Title: LTP2-B – Non-specific lipid-transfer protein 2B, Oryza sativa

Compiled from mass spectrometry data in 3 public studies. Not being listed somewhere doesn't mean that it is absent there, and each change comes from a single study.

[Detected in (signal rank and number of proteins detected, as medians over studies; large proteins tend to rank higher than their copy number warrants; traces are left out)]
shoot  no. 220 of 4300 (1 study)
shoot (Oryza sativa with Rhizoctonia solani)  no. 250 of 4300 (1 study)
leaf (Oryza sativa with Schizotetranychus oryzae)  no. 300 of 510 (1 study)
seed  no. 1400 of 6000 (1 study)

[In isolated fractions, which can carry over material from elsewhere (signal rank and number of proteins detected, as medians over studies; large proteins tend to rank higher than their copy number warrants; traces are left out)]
shoot, extracellular vesicles  no. 420 of 3900 (1 study)
shoot, extracellular vesicles (Oryza sativa with Rhizoctonia solani)  no. 540 of 3300 (1 study)

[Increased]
leaves of greenhouse-grown Oryza sativa cv. Nipponbare plants | Schizotetranychus oryzae infestation vs control | 1.7× (n=3)

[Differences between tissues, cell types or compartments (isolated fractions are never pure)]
Oryza sativa | seed vs leaf | quantified only in seed (n=3)